Escherichia coli slt (Soluble lytic murein transglycosylase)

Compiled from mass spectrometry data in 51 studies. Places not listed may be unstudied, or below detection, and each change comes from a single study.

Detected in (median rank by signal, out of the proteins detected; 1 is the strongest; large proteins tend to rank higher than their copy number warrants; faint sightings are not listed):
* cultured cells | #850 of 1900 (42 studies, middle half 590 to 1100)
* cultured cells (Escherichia coli with Escherichia virus T7) | #1100 of 2700 (1 study)
* biofilm | #1100 of 2100 (2 studies, 690 to 1400)
* cultured cells (Escherichia coli with Escherichia phage hildybeyeler) | #1300 of 2400 (1 study)

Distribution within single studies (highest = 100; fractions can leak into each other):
* fractions of cultured cells: membrane vesicles 100, membrane vesicles, gradient fraction 8 95, membrane vesicles, gradient fraction 10 91, membrane vesicles, gradient fraction 7 85, down to membrane vesicles, gradient fraction 3 49
* fractions of cultured cells: Tris/SDS-soluble fraction 100, Tris-soluble fraction 19

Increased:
* uropathogenic Escherichia coli CFT073 cells grown in MOPS glucose minimal medium | fur deletion vs wild type, anaerobic growth | 1.5× (n=3)
* Escherichia coli K-12 MG1655 cells grown in Gutnick minimal medium and nitrogen-starved for 24 h | sdsR deletion vs wild type | 1.5× (n=3)
* soluble fraction of E. coli delta metC cells grown in minimal medium to stationary phase | Resc4 expression vs natural metC expression | 2× (n=3)
* Escherichia coli K-12 MG1655 cells in late stationary phase LB culture | tsp deletion vs wild type | 1.9× (n=3)

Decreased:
* Escherichia coli W3110 Δrha cells carrying a rhamnose-inducible expression vector, grown in LB | periplasmic hGH production (OmpA signal peptide) vs empty vector | 1.7× (n=3)
* Escherichia coli K-12 MG1655 cells grown in Gutnick minimal medium and nitrogen-starved for 24 h | hfq deletion vs wild type | 1.6× (n=3)
* engineered formatotrophic Escherichia coli K4 strains carrying the mevalonate pathway plasmid | evolved K4Me2 vs K4e parental strain, during mevalonate production | 2.2× (n=4)
* Escherichia coli BW25113 cells grown in M9 minimal medium | glucose plus casamino acids vs glucose only, wild type | 1.6× (n=3)
* Escherichia coli BLR(DE3) cells grown in Luria Bertani broth | stationary phase (22 h) vs exponential phase (3 h) | 4.1× (n=5)

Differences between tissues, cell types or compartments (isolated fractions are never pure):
* Escherichia coli K-12 MG1655 cells grown in LB to early stationary phase | Tris/SDS-soluble fraction vs Tris-soluble fraction | 4.8× higher (n=3)